Title: vtnb – Vitronectin b in Danio rerio

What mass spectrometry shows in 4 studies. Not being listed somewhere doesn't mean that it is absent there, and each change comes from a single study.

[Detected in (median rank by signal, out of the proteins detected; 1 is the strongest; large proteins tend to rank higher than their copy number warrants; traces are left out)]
- embryo | no. 720 of 3800 (1 study)
- liver | no. 1400 of 5200 (1 study)
- larval trunk | no. 2700 of 6800 (1 study)
- sperm | no. 3000 of 4700 (1 study)